## PC 16:0_20:4

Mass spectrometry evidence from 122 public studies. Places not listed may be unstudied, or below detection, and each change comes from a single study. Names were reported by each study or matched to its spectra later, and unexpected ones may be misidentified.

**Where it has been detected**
• blood plasma (Homo sapiens)	22 studies
• liver (Mus musculus)	9 studies
• blood plasma (Mus musculus)	8 studies
• blood serum (Mus musculus)	5 studies
• heart (Mus musculus)	4 studies
• blood serum (Homo sapiens)	3 studies
• MDA-MB-231 cells (Homo sapiens)	3 studies
• MIA PaCa-2 cells (Homo sapiens)	3 studies
• cecal contents (Mus musculus)	3 studies
• blood plasma (Rattus norvegicus)	3 studies
• cerebrospinal fluid (Homo sapiens)	2 studies
• feces (Homo sapiens)	2 studies
• left ventricle (Homo sapiens)	2 studies
• PANC-1 cells (Homo sapiens)	2 studies
• Hep3B cells (Homo sapiens)	2 studies
• brain (Mus musculus)	2 studies
• ear skin (Mus musculus)	2 studies
• feces (Mus musculus)	2 studies
• skeletal muscle (Mus musculus)	2 studies
• white adipose tissue (Mus musculus)	2 studies
• bone marrow-derived macrophages (Mus musculus)	2 studies
• CD8+ T cells (Mus musculus)	2 studies
• right ventricle (Ovis aries)	2 studies
• right ventricle (Rattus norvegicus)	2 studies
• skeletal muscle (Bos taurus)	1 study
• MDCK cells (Canis lupus familiaris)	1 study
• 1771 cells (Canis lupus familiaris)	1 study
• 17CM98 cells (Canis lupus familiaris)	1 study
• Abram cells (Canis lupus familiaris)	1 study
• Angus cells (Canis lupus familiaris)	1 study
• Bliley cells (Canis lupus familiaris)	1 study
• C2 cells (Canis lupus familiaris)	1 study
• CML10C2 cells (Canis lupus familiaris)	1 study
• CML6M cells (Canis lupus familiaris)	1 study
• CMT12 cells (Canis lupus familiaris)	1 study
• CMT27 cells (Canis lupus familiaris)	1 study
• CTAC cells (Canis lupus familiaris)	1 study
• Cindy-HSA cells (Canis lupus familiaris)	1 study
• D17 cells (Canis lupus familiaris)	1 study
• DH82 cells (Canis lupus familiaris)	1 study
• Den-HSA cells (Canis lupus familiaris)	1 study
• Gracie cells (Canis lupus familiaris)	1 study
• HMPOS cells (Canis lupus familiaris)	1 study
• Jones cells (Canis lupus familiaris)	1 study
• Kinsey cells (Canis lupus familiaris)	1 study
• McKinley cells (Canis lupus familiaris)	1 study
• Moresco cells (Canis lupus familiaris)	1 study
• Nike cells (Canis lupus familiaris)	1 study
• OS24 cells (Canis lupus familiaris)	1 study
• OSA8 cells (Canis lupus familiaris)	1 study
• PARKS cells (Canis lupus familiaris)	1 study
• SB cells (Canis lupus familiaris)	1 study
• STSA-1 cells (Canis lupus familiaris)	1 study
• Tyler1 cells (Canis lupus familiaris)	1 study
• Tyler2 cells (Canis lupus familiaris)	1 study
• Yamane cells (Canis lupus familiaris)	1 study
• skeletal muscle (Danio rerio)	1 study
• HEK293 cells (Homo sapiens)	1 study
• dried blood spots (Homo sapiens)	1 study
• tongue (Homo sapiens)	1 study
• liver (Homo sapiens)	1 study
• subcutaneous adipose tissue (Homo sapiens)	1 study
• visceral adipose tissue (Homo sapiens)	1 study
• bone (Homo sapiens)	1 study
• fallopian tube epithelial cells (Homo sapiens)	1 study
• ovarian cancer cells (Homo sapiens)	1 study
• A375 cells (Homo sapiens)	1 study
• umbilical cord blood plasma (Homo sapiens)	1 study
• HCT116 spheroids (Homo sapiens)	1 study
• HT-29 spheroids (Homo sapiens)	1 study
• aortic valve (Homo sapiens)	1 study
• U2OS cells (Homo sapiens)	1 study
• MCF-7 cells (Homo sapiens)	1 study
• T-47D cells (Homo sapiens)	1 study
• A549 cells (Homo sapiens)	1 study
• RCC4 cells (Homo sapiens)	1 study
• dorsolateral prefrontal cortex (Homo sapiens)	1 study
• HT-1080 cells (Homo sapiens)	1 study
• adipocyte spheroids (Homo sapiens)	1 study
• brain (Mesocricetus auratus)	1 study
• C2C12 cells (Mus musculus)	1 study
• adrenal gland (Mus musculus)	1 study
• brown adipose tissue (Mus musculus)	1 study
• eye (Mus musculus)	1 study
• kidney (Mus musculus)	1 study
• small intestine (Mus musculus)	1 study
• testis (Mus musculus)	1 study
• cecal contents (Mus musculus with Clostridioides difficile)	1 study
• skin (Mus musculus)	1 study
• blood plasma (Mus musculus with Plasmodium chabaudi)	1 study
• cecum (Mus musculus with Escherichia coli)	1 study
• cecum (Mus musculus)	1 study
• retina (Mus musculus)	1 study
• spleen B cells (Mus musculus)	1 study
• embryonic fibroblasts (Mus musculus)	1 study
• cultured kidney cells (Mus musculus)	1 study
• colon contents (Mus musculus)	1 study
• lung (Mus musculus)	1 study
• lung (Mus musculus with Mycobacterium tuberculosis)	1 study
• colon mucosa (Mus musculus)	1 study
• KPC cells (Mus musculus)	1 study
• stomach contents (Mus musculus)	1 study
• proximal small intestine contents (Mus musculus)	1 study
• mid small intestine contents (Mus musculus)	1 study
• distal small intestine contents (Mus musculus)	1 study
• NIH-3T3 cells (Mus musculus)	1 study
• bone marrow myeloid cells (Mus musculus)	1 study
• heart ventricle (Mus musculus)	1 study
• liver tumor (Mus musculus)	1 study
• bronchoalveolar lavage fluid (Mus musculus)	1 study
• gastrocnemius muscle (Mus musculus)	1 study
• cultured cells (Mycoplasma mycoides)	1 study
• white adipose tissue (Myotis lucifugus)	1 study
• blood serum (Rattus norvegicus)	1 study
• gastrocnemius muscle (Rattus norvegicus)	1 study
• heart (Rattus norvegicus)	1 study
• kidney (Rattus norvegicus)	1 study
• lung (Rattus norvegicus)	1 study
• liver (Rattus norvegicus)	1 study
• brown adipose tissue (Rattus norvegicus)	1 study
• white adipose tissue (Rattus norvegicus)	1 study
• optic chiasm (Xenopus laevis)	1 study
• optic tectum (Xenopus laevis)	1 study
• feces (microbial community with Homo sapiens)	1 study

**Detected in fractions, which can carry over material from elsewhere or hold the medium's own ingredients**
• skeletal muscle, mitochondria (Homo sapiens)	1 study
• endothelial cells, extracellular vesicles (Mus musculus)	1 study
• heart, mitochondria (Mus musculus)	1 study
• NIH-3T3 cells, nucleus (Mus musculus)	1 study
• NIH-3T3 cells, membranes (Mus musculus)	1 study
• skeletal muscle, mitochondria (Mus musculus)	1 study
• blood plasma, lipoprotein fractions (Mus musculus)	1 study
• kidney cortex, mitochondria (Rattus norvegicus)	1 study

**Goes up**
• human A375 melanoma cells; vemurafenib-resistant vs parental: 1.8-fold (n=4)
• TERT-hWA adipocyte spheroids; 1 µM forskolin (3 h, lipolysis) vs DMSO control: 2-fold (n=3)
• adipose tissue of wild-caught male Mozambique tilapia from Loskop Dam; pansteatitis vs healthy, in males: 2-fold (n=9)
• blood plasma of male C57BL/6 mice; high-fat diet for 10 weeks vs chow diet, both in adult mice: 2.6-fold (n=10)
• serum of female C57BL/6J mice bearing subcutaneous tumors; low-fiber purified diet vs chow, both with anti-PD-1: 1.8-fold (n=8)
• bone marrow-derived macrophages from male C57BL/6J mice; acetylated LDL preload vs untreated: 3.3-fold (n=4)
• bone marrow-derived macrophages from male C57BL/6J mice; TLR3 ligand (48 h) vs untreated: 2.1-fold (n=4)
• bone marrow-derived macrophages from male C57BL/6J mice; TLR4 ligand (48 h) vs untreated: 1.5-fold (n=4)
• bone marrow-derived macrophages differentiated in culture from C57BL/6J mice; TLR3 ligand (24 h) vs untreated: 1.7-fold (n=4)
• bone marrow-derived macrophages differentiated in culture from C57BL/6J mice; TLR4 ligand (24 h) vs untreated: 1.7-fold (n=4)
• bone marrow-derived macrophages differentiated in culture from C57BL/6J mice; TLR3 ligand (48 h) vs untreated: 2.2-fold (n=4)
• bone marrow-derived macrophages differentiated in culture from C57BL/6J mice; TLR4 ligand (48 h) vs untreated: 1.9-fold (n=4)
• bone marrow-derived macrophages from C57BL/6J mice; TLR3 ligand (48 h) vs untreated, wild type: 2.6-fold (n=3)
• bone marrow-derived macrophages from C57BL/6J mice; TLR4 ligand (48 h) vs untreated, wild type: 2.2-fold (n=4)
• bone marrow-derived macrophages from C57BL/6J mice; TLR3 ligand (48 h) vs untreated, TRIF knockout: 1.7-fold (n=4)
• bone marrow-derived macrophages from C57BL/6J mice; TLR3 ligand (48 h) vs untreated: 2.1-fold (n=4)
• bone marrow-derived macrophages from C57BL/6J mice; TLR4 ligand (48 h) vs untreated: 1.7-fold (n=4)
• bone marrow-derived macrophages from C57BL/6J mice; TLR4 ligand (48 h) vs untreated, in MyD88 knockout: 2-fold (n=4)
• bone marrow-derived macrophages from C57BL/6J mice, wild-type; interferon-beta vs untreated: 1.9-fold (n=4)
• bone marrow-derived macrophages from C57BL/6J mice, wild-type; TLR3 ligand vs untreated: 2.6-fold (n=4)
• bone marrow-derived macrophages from C57BL/6J mice, wild-type; TLR4 ligand vs untreated: 1.6-fold (n=4)
• bone marrow-derived macrophages from C57BL/6J mice, wild-type; TLR4 ligand plus interferon-gamma vs untreated: 2.9-fold (n=4)
• bone marrow-derived macrophages from C57BL/6J mice, IFNAR knockout; TLR4 ligand plus interferon-gamma vs untreated, in IFNAR knockout cells: 2-fold (n=4)
• cecal contents of C57BL/6J mice; vancomycin vs placebo, both on high-fat diet: 1.7-fold (n=4)
• lung of adult female BALB/c mice; 12 weeks after Mycobacterium tuberculosis infection vs uninfected: 1.7-fold (n=5)
• human MCF-7 breast cancer cells; giredestrant (7 days) vs DMSO: 3.1-fold (n=4)
• human MCF-7 breast cancer cells; giredestrant (14 days) vs DMSO: 3.9-fold (n=4)
• human MCF-7 breast cancer cells; giredestrant (1 nM, 7 days) vs DMSO: 2.8-fold (n=4)
• human MCF-7 breast cancer cells; palbociclib (200 nM, 7 days) vs DMSO: 1.6-fold (n=4)
• human MCF-7 breast cancer cells; giredestrant plus palbociclib (7 days) vs DMSO: 3.5-fold (n=4)
• (peri)nuclear fraction of mouse NIH-3T3 fibroblasts; valinomycin (10 µM, 48 h) vs vehicle: 3.9-fold (n=3)
• non-nuclear membrane fraction of mouse NIH-3T3 fibroblasts; valinomycin (10 µM, 48 h) vs vehicle: 4.7-fold (n=3)
• human T-47D breast cancer cells; giredestrant (1 nM, 7 days) vs DMSO: 2.4-fold (n=4)
• human T-47D breast cancer cells; giredestrant plus palbociclib (7 days) vs DMSO: 3.7-fold (n=4)

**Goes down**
• adrenal gland of 8-10 week old male C57BL/6J mice; Fads2 knockout vs wild type: 11-fold (n=3)
• bone marrow-derived macrophages from male C57BL/6J mice; TLR4 ligand (48 h) vs no ligand, both preloaded with acetylated LDL: 1.7-fold (n=4)
• bone marrow-derived macrophages from mice; LPS plus IFNγ vs untreated: 2.2-fold (n=4)
• brain of 8-10 week old male C57BL/6J mice; Fads2 knockout vs wild type: 2.1-fold (n=3)
• brown adipose tissue of 8-10 week old male C57BL/6J mice; Fads2 knockout vs wild type: 5.4-fold (n=3)
• activated OT-I CD8+ T cells from mice expanded in culture; phosphoethanolamine (1 day) vs control medium: 2-fold (n=5)
• activated OT-I CD8+ T cells from mice expanded in culture; phosphoethanolamine (3 days) vs control medium: 2-fold (n=5)
• activated OT-I CD8+ T cells from mice expanded in culture; phosphoethanolamine (5 days) vs control medium: 2.9-fold (n=5)
• cecal contents of 129S1/SvImJ mice; high-fat diet (placebo water) vs chow diet: 25-fold (n=4)
• cecal contents of 129S6/SvEvTac mice; high-fat diet (placebo water) vs chow diet: 34-fold (n=4)
• cecal contents of C57BL/6J mice; high-fat diet (placebo water) vs chow diet: 20-fold (n=3)
• ear skin of 8-10 week old male C57BL/6J mice; Fads2 knockout vs wild type: 4.3-fold (n=3)
• eye of 8-10 week old male C57BL/6J mice; Fads2 knockout vs wild type: 5.1-fold (n=3)
• human Hep3B cells expressing wild-type PNPLA3; oleic acid (24 h) vs basal medium, in wild-type PNPLA3 cells: 2.4-fold (n=12)
• human Hep3B cells expressing PNPLA3(I148M); oleic acid (24 h) vs basal medium, in PNPLA3(I148M) cells: 2.5-fold (n=12)
• kidney of 8-10 week old male C57BL/6J mice; Fads2 knockout vs wild type: 4.3-fold (n=3)
• liver of 8-10 week old male C57BL/6J mice; Fads2 knockout vs wild type: 8.3-fold (n=3)
• human MDA-MB-231 breast cancer cells; 10 µM complex 1 (2 h) vs DMSO: 1.6-fold (n=3)
• skeletal muscle of 8-10 week old male C57BL/6J mice; Fads2 knockout vs wild type: 3.2-fold (n=3)
• hind leg skeletal muscle of 6-week-old male C57BL/6J mice; Scd1-defective (Scd1 ab-2J) vs wild type: 2.3-fold (n=5)
• skin of 6-week-old male C57BL/6J mice; Scd1-defective (Scd1 ab-2J) vs wild type: 2.1-fold (n=5)
• small intestine of 8-10 week old male C57BL/6J mice; Fads2 knockout vs wild type: 12-fold (n=3)
• testis of 8-10 week old male C57BL/6J mice; Fads2 knockout vs wild type: 9.9-fold (n=3)
• white adipose tissue of 8-10 week old male C57BL/6J mice; Fads2 knockout vs wild type: 5-fold (n=3)
• white abdominal fat of 6-week-old male C57BL/6J mice; Scd1-defective (Scd1 ab-2J) vs wild type: 2.5-fold (n=5)